Serum fatty acids in wild-type C57BL/6J mice after oral TCDF compared with controls

2,3,7,8-Tetrachlorodibenzofuran (TCDF) is a dioxin-like environmental pollutant and a potent agonist of the aryl hydrocarbon receptor (AHR). Male wild-type C57BL/6J mice received TCDF in dough pills at 5 µg/kg body weight for 5 days, and controls ate plain pills. A small targeted panel of serum fatty acids was measured as methyl esters by gas chromatography–mass spectrometry.

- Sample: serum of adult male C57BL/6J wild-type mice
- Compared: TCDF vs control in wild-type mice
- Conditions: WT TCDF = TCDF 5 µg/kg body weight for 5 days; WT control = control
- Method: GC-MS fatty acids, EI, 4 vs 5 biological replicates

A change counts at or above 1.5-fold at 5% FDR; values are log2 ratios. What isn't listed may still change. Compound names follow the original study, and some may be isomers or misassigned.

Of 7 compounds compared, none was higher and 1 lower in “WT TCDF” than in “WT control”.

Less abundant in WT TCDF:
FA 22:0: -0.8, 4/4 agree, q=0.04.

Behenic acid (22:0), a very-long-chain saturated fatty acid, is lower after TCDF. It is a minor component of the serum fatty acids.